== Bos taurus Protein SDA1 homolog (SDAD1) ==

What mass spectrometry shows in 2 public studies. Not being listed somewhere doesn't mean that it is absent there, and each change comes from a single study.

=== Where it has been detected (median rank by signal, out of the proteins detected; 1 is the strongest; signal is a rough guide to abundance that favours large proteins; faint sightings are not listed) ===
- MDBK cells: no. 1500 of 3100 (1 study)
- MDBK cells (Bos taurus with Caprine alphaherpesvirus 1): no. 1500 of 3100 (1 study)
- myoblasts: no. 2800 of 4800 (1 study)

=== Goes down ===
- primary bovine myoblast lines derived from skeletal muscle and expanded in culture; conventional differentiation medium vs undifferentiated myoblasts in myoblast medium: 2-fold (n=2)